## At5g11580, Regulator of chromosome condensation (RCC1) family protein in Arabidopsis thaliana

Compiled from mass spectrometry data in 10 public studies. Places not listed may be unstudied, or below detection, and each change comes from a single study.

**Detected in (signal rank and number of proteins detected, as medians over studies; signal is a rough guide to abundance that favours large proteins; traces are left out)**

* cultured cells: #1600 of 2800 (1 study)
* seedling: #2700 of 6100 (5 studies, 1200 to 3500)
* seed: #3700 of 7800 (1 study)

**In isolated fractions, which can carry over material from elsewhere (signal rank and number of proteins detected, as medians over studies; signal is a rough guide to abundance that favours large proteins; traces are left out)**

* cell suspension culture, soluble fraction: #960 of 6000 (1 study)

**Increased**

* Arabidopsis thaliana plants | carbon starvation vs control with carbon, in atg8 nine-gene mutant | 1.8× (n=4)

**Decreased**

* seedlings of Arabidopsis thaliana Col-0 | 150 mM NaCl for 2 days vs untreated, in Col-0 | 1.8× (n=3)
* Arabidopsis thaliana Col-0 plants | nitrogen starvation vs control with nitrogen | 1.8× (n=4)
* Arabidopsis thaliana plants | nitrogen starvation vs control with nitrogen, in atg5 knockout | 1.8× (n=4)
* Arabidopsis thaliana plants | nitrogen starvation vs control with nitrogen, in atg7 knockout | 1.6× (n=4)